XP_017260194.1 – cytochrome c oxidase subunit 7A2, mitochondrial-like, Kryptolebias marmoratus

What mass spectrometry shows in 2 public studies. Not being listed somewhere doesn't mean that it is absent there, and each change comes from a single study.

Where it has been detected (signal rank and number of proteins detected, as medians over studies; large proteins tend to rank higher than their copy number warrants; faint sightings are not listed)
liver	no. 260 of 800 (1 study)
forebrain	no. 490 of 1200 (1 study)
brain	no. 450 of 810 (1 study)